== XHp1-gamma Heterochromatin protein 1 gamma, Xenopus laevis ==

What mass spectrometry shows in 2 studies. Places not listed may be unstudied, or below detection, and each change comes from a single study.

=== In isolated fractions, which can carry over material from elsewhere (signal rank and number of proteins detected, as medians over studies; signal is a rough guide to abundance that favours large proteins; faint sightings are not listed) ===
- egg extract, chromatin: no. 24 of 1100 (2 studies, 17 to 31)

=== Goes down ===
- UV-C irradiated DNA vs untreated DNA [sperm chromatin re-isolated from Xenopus laevis egg extract]: 2× (n=4)

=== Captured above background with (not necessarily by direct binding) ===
- SCAI-N antibody pull-down vs control IgG [antibody pull-downs from Xenopus laevis egg extract]: 2.4× (n=4)